Os06g0118700 Os06g0118700 protein in Oryza sativa [Q5VPR6]

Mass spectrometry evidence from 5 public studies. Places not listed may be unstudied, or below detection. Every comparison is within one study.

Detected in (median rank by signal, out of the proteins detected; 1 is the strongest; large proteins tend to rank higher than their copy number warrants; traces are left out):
* leaf | no. 280 of 6200 (3 studies, 170 to 510)
* shoot (Oryza sativa with Rhizoctonia solani) | no. 270 of 4300 (1 study)
* shoot | no. 290 of 4300 (1 study)
* leaf (Oryza sativa with Schizotetranychus oryzae) | no. 240 of 510 (1 study)
* seedling | no. 1600 of 4200 (1 study)